ADGRB2 Adhesion G protein-coupled receptor B2 in Macaca mulatta

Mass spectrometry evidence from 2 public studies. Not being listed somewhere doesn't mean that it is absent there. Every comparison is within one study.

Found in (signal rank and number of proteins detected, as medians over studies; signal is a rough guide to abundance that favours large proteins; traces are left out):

cerebrospinal fluid; no. 320 of 750 (1 study)
frontal pole; no. 2400 of 6000 (1 study)
supramarginal gyrus; no. 2500 of 6200 (1 study)
hippocampus; no. 3500 of 5800 (1 study)
superior temporal gyrus; no. 4000 of 6000 (1 study)